## UL103 (Cytoplasmic envelopment protein 1), Human cytomegalovirus [F5HA10]

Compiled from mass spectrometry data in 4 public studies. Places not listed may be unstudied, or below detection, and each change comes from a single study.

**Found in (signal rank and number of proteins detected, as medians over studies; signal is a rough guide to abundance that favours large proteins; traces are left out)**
* fibroblasts (Homo sapiens with Human betaherpesvirus 5) — rank 3700 of 6900 (1 study)

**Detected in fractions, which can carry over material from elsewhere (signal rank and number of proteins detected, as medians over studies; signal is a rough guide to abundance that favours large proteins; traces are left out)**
* virions (Human betaherpesvirus 5 with Homo sapiens) — rank 220 of 2300 (2 studies, 180 to 250)
* fibroblasts, virions (human cytomegalovirus with Homo sapiens) — rank 100 of 400 (1 study)